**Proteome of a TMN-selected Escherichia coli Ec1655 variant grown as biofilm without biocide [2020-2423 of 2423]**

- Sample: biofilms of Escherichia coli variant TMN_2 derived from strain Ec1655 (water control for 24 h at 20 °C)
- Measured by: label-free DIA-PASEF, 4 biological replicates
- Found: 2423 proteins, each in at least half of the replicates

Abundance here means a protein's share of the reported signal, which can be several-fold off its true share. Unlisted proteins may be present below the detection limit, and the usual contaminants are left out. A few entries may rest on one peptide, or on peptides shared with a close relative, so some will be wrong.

Rank	Symbol	Abundance (ppm)	Found in
2020	ynjH	18	3/4
2021	srkA	18	3/4
2022	panE	18	4/4
2023	mnmC	18	3/4
2024	yjcZ	18	3/4
2025	yggU	18	3/4
2026	yfhH	18	3/4
2027	ybaY	18	3/4
2028	kefC	18	3/4
2029	mngR	18	3/4
2030	paoC	18	4/4
2031	yqeF	18	3/4
2032	ycfL	18	3/4
2033	ygaP	17	3/4
2034	bioD1	17	3/4
2035	ygbI	17	3/4
2036	uspD	17	4/4
2037	nfo	17	3/4
2038	yihM	17	3/4
2039	ymjA	17	4/4
2040	dcuR	17	3/4
2041	cbrC	17	4/4
2042	clsC	17	4/4
2043	fxsA	17	2/4
2044	lysA	17	3/4
2045	mcrB	17	3/4
2046	lpxB	17	4/4
2047	gudX	17	3/4
2048	tag	17	3/4
2049	qseB	17	3/4
2050	yccF	17	3/4
2051	cyaA	16	3/4
2052	ybjX	16	3/4
2053	waaO	16	3/4
2054	mscM	16	3/4
2055	htrL	16	3/4
2056	mrr	16	3/4
2057	moaC	16	3/4
2058	ilvB	16	3/4
2059	pxpA	16	3/4
2060	sufD	16	3/4
2061	recC	16	3/4
2062	trpR	16	2/4
2063	dgcE	16	4/4
2064	yraR	16	4/4
2065	dinD	16	3/4
2066	malS	16	3/4
2067	glcF	15	3/4
2068	yagF	15	3/4
2069	xdhB	15	3/4
2070	yebG	15	3/4
2071	mdlA	15	3/4
2072	cedA	15	4/4
2073	phoA	15	4/4
2074	chbG	15	3/4
2075	frlR	15	3/4
2076	flhE	15	3/4
2077	wzc	15	3/4
2078	nhaR	15	3/4
2079	pdeR	15	3/4
2080	yhfZ	15	3/4
2081	rdsA	15	3/4
2082	yedE	15	4/4
2083	amiD	15	3/4
2084	bcsE	15	3/4
2085	mpaA	15	3/4
2086	ampG	15	3/4
2087	pdxA	15	4/4
2088	ytfK	15	2/4
2089	yjhH	14	3/4
2090	xdhC	14	3/4
2091	yabI	14	3/4
2092	hcr	14	3/4
2093	efeB	14	3/4
2094	bioH	14	3/4
2095	ybhA	14	3/4
2096	betT	14	3/4
2097	lsrK	14	3/4
2098	paoB	14	4/4
2099	ybiO	14	3/4
2100	ypdB	14	3/4
2101	maa	14	3/4
2102	yecA	14	2/4
2103	wcaA	14	3/4
2104	hycI	14	2/4
2105	wbbL	14	4/4
2106	livG	14	3/4
2107	dtd	14	3/4
2108	pbpG	14	3/4
2109	pyrE	14	3/4
2110	lipB	14	4/4
2111	nemR	14	3/4
2112	fdnG	14	3/4
2113	surE	14	3/4
2114	yejG	14	4/4
2115	phoQ	14	3/4
2116	zntB	14	3/4
2117	sdaC	13	4/4
2118	ypfG	13	4/4
2119	thrB	13	4/4
2120	rppH	13	3/4
2121	macA	13	2/4
2122	trpE	13	3/4
2123	ratB	13	3/4
2124	fliS	13	3/4
2125	fhuC	13	3/4
2126	xylA	13	3/4
2127	yiaY	13	4/4
2128	ydjL	13	3/4
2129	evgS	13	3/4
2130	ygcE	13	4/4
2131	sapC	13	3/4
2132	macB	13	3/4
2133	yjbG	13	3/4
2134	ycgN	13	3/4
2135	ftnB	13	3/4
2136	phoR	13	3/4
2137	lpxL	13	3/4
2138	yohD	13	3/4
2139	yfjW	13	3/4
2140	mtlR	13	3/4
2141	ccmE	13	3/4
2142	narU	13	2/4
2143	ybhB	12	2/4
2144	xerD	12	3/4
2145	scpA	12	3/4
2146	kdpE	12	3/4
2147	fliZ	12	3/4
2148	cobT	12	3/4
2149	yicH	12	3/4
2150	pabA	12	3/4
2151	arsC	12	3/4
2152	ytfR	12	3/4
2153	yebQ	12	4/4
2154	tapT	12	4/4
2155	ubiA	12	3/4
2156	dgcZ	12	3/4
2157	araA	12	3/4
2158	intF	12	2/4
2159	yqhC	12	3/4
2160	yefM	12	3/4
2161	livF	12	3/4
2162	dinI	12	3/4
2163	yqeB	12	3/4
2164	holB	12	3/4
2165	srlD	12	3/4
2166	rpmI	12	4/4
2167	yjhI	12	3/4
2168	waaC	12	3/4
2169	yfeC	11	3/4
2170	ispB	11	3/4
2171	lhr	11	3/4
2172	mdlB	11	3/4
2173	pheP	11	3/4
2174	yqeA	11	3/4
2175	yjhG	11	3/4
2176	nanM	11	3/4
2177	pdhR	11	2/4
2178	nei	11	3/4
2179	lacZ	11	4/4
2180	gsiA	11	3/4
2181	tusB	11	3/4
2182	amiB	11	4/4
2183	aroP	11	3/4
2184	ydhX	11	2/4
2185	pmrD	11	3/4
2186	glrK	11	3/4
2187	dusC	11	3/4
2188	yecR	10	2/4
2189	yeeA	10	3/4
2190	bcr	10	3/4
2191	yihS	10	2/4
2192	allA	10	2/4
2193	adiA	10	3/4
2194	ubiX	10	3/4
2195	dcuS	10	3/4
2196	iraP	10	4/4
2197	xylR	10	3/4
2198	creD	9.9	3/4
2199	tdcG	9.8	3/4
2200	yahJ	9.8	3/4
2201	potC	9.7	3/4
2202	artQ	9.7	3/4
2203	rsxA	9.7	2/4
2204	yfgG	9.7	3/4
2205	appY	9.7	2/4
2206	ftsB	9.7	4/4
2207	basR	9.7	4/4
2208	exuT	9.6	3/4
2209	lplT	9.6	2/4
2210	alkB	9.6	3/4
2211	dsbD	9.5	4/4
2212	mdtM	9.5	2/4
2213	folB	9.5	3/4
2214	wecD	9.4	2/4
2215	hcxA	9.4	2/4
2216	yigZ	9.4	2/4
2217	tilS	9.4	3/4
2218	menE	9.4	3/4
2219	kdpD	9.4	4/4
2220	dgcP	9.4	3/4
2221	nrdG	9.3	3/4
2222	cheB	9.3	3/4
2223	ygfA	9.2	3/4
2224	dmlA	9.2	3/4
2225	ade	9.2	3/4
2226	yaeR	9.2	2/4
2227	gcl	9.1	3/4
2228	yihD	9.1	4/4
2229	paaJ	9.1	3/4
2230	yciC	9.1	3/4
2231	psuG	9.1	3/4
2232	yehR	9.1	3/4
2233	fdhD	9	3/4
2234	yegH	9	2/4
2235	dmlR	8.9	3/4
2236	paaG	8.9	2/4
2237	hipA	8.9	2/4
2238	rpoH	8.9	3/4
2239	allC	8.9	3/4
2240	dnaT	8.8	3/4
2241	idnO	8.7	3/4
2242	ydiV	8.7	3/4
2243	hdfR	8.7	3/4
2244	dacD	8.7	3/4
2245	intA	8.6	2/4
2246	lapA	8.6	3/4
2247	yegV	8.6	2/4
2248	sufE	8.5	3/4
2249	ulaR	8.4	3/4
2250	chbF	8.4	3/4
2251	panZ	8.4	2/4
2252	iap	8.3	3/4
2253	paaH	8.2	3/4
2254	ygiD	8.2	4/4
2255	hrpB	8.2	3/4
2256	gnsA	8.1	3/4
2257	ybbY	8.1	3/4
2258	prpR	8	3/4
2259	mtgA	7.9	3/4
2260	malX	7.6	3/4
2261	hiuH	7.6	3/4
2262	gcvR	7.6	2/4
2263	sbcC	7.5	3/4
2264	rsxC	7.5	3/4
2265	dinG	7.4	3/4
2266	wcaF	7.4	4/4
2267	nadA	7.4	2/4
2268	sapB	7.3	2/4
2269	mazF	7.2	3/4
2270	hybE	7.1	2/4
2271	menF	7	4/4
2272	fecB	7	3/4
2273	waaZ	6.9	3/4
2274	nfrB	6.9	3/4
2275	ydbH	6.8	3/4
2276	qseC	6.8	3/4
2277	hypF	6.8	3/4
2278	manC	6.7	2/4
2279	pdeC	6.7	2/4
2280	betB	6.7	3/4
2281	xdhD	6.6	3/4
2282	ccp	6.5	3/4
2283	mutH	6.4	3/4
2284	rfaH	6.4	3/4
2285	yajR	6.4	3/4
2286	btsS	6.4	3/4
2287	yheV	6.2	2/4
2288	ygaZ	6.2	2/4
2289	amiC	6.2	3/4
2290	yqiA	6.2	2/4
2291	ubiJ	6.1	3/4
2292	mdtB	6.1	3/4
2293	yecJ	6.1	3/4
2294	ydjH	6.1	2/4
2295	ycgV	6.1	2/4
2296	chaA	6	2/4
2297	fucU	6	3/4
2298	ydiY	5.9	2/4
2299	coaE	5.9	3/4
2300	ybhF	5.9	2/4
2301	kduD	5.7	2/4
2302	mqsA	5.7	3/4
2303	cobS	5.5	2/4
2304	ydeN	5.4	3/4
2305	gcvH	5.4	2/4
2306	yiaU	5.4	2/4
2307	hyuA	5.4	2/4
2308	yjbQ	5.3	3/4
2309	yraN	5.3	2/4
2310	smg	5.2	2/4
2311	pgrR	5.2	2/4
2312	relE	5.2	2/4
2313	rcdA	5.2	3/4
2314	ubiU	5.2	2/4
2315	fhuE	5.1	2/4
2316	phoH	5.1	2/4
2317	atoD	4.9	3/4
2318	fepA	4.9	2/4
2319	yiaJ	4.8	2/4
2320	ttdR	4.8	2/4
2321	yjjG	4.8	3/4
2322	yciB	4.7	2/4
2323	yeiW	4.7	3/4
2324	punR	4.6	2/4
2325	relB	4.6	2/4
2326	eutB	4.6	2/4
2327	ypdC	4.5	3/4
2328	dusB	4.5	2/4
2329	ycaK	4.4	3/4
2330	ydjJ	4.4	2/4
2331	ulaG	4.4	3/4
2332	ycaQ	4.3	2/4
2333	ccmH	4.3	2/4
2334	lrhA	4.3	2/4
2335	rsxE	4.2	2/4
2336	csiE	4.2	3/4
2337	eutM	4.1	2/4
2338	yidE	4.1	2/4
2339	yddE	4.1	2/4
2340	tcyL	4	2/4
2341	gntT	3.9	2/4
2342	glcC	3.9	2/4
2343	ybdL	3.8	2/4
2344	ulaD	3.8	2/4
2345	ydcV	3.8	2/4
2346	ydiK	3.8	2/4
2347	dpiA	3.7	2/4
2348	lgt	3.7	2/4
2349	mntP	3.6	2/4
2350	hydN	3.6	2/4
2351	yagH	3.6	2/4
2352	entE	3.5	2/4
2353	yieE	3.4	3/4
2354	setB	3.4	3/4
2355	recG	3.3	3/4
2356	hycC	3.3	2/4
2357	sfsA	3.2	2/4
2358	wbbH	3.2	2/4
2359	cynR	3.1	3/4
2360	tdcD	3	2/4
2361	yobD	3	3/4
2362	bolA	3	2/4
2363	yejB	3	2/4
2364	motB	2.9	2/4
2365	acpS	2.8	2/4
2366	thpR	2.8	2/4
2367	yeiS	2.8	2/4
2368	holD	2.7	2/4
2369	apbE	2.7	2/4
2370	ftsW	2.7	2/4
2371	betI	2.6	2/4
2372	cysC	2.6	2/4
2373	marR	2.6	2/4
2374	bdcA	2.5	2/4
2375	rimK	2.5	2/4
2376	atoS	2.5	2/4
2377	soxR	2.5	2/4
2378	ygjP	2.5	2/4
2379	radD	2.5	2/4
2380	yqeG	2.4	2/4
2381	hyaC	2.4	3/4
2382	mlaE	2.4	2/4
2383	mntS	2.3	2/4
2384	melR	2.3	2/4
2385	ytfE	2.3	2/4
2386	proY	2.3	2/4
2387	ypeB	2.2	3/4
2388	yccX	2.2	3/4
2389	creB	2.2	2/4
2390	brnQ	2.2	2/4
2391	yoaA	2.1	2/4
2392	cof	2.1	3/4
2393	fsaB	2.1	2/4
2394	wza	2	2/4
2395	zapC	2	2/4
2396	acrD	1.9	3/4
2397	rbbA	1.9	2/4
2398	idi	1.9	2/4
2399	ynbE	1.8	2/4
2400	baeS	1.7	2/4
2401	agaV	1.7	2/4
2402	pspD	1.6	2/4
2403	yhgE	1.6	2/4
2404	ftsL	1.5	2/4
2405	fliK	1.5	2/4
2406	thiD	1.5	2/4
2407	intB	1.5	2/4
2408	pgpB	1.4	2/4
2409	potH	1.4	2/4
2410	yafO	1.3	2/4
2411	yidD	1.3	2/4
2412	chbC	1.1	2/4
2413	diaA	1.1	2/4
2414	acpH	1.1	2/4
2415	rfbX	1	2/4
2416	feaB	0.98	2/4
2417	yneG	0.86	2/4
2418	nikE	0.85	2/4
2419	chbB	0.82	2/4
2420	artM	0.64	2/4
2421	gabP	0.61	2/4
2422	trkH	0.27	2/4
2423	rhtA	0.12	2/4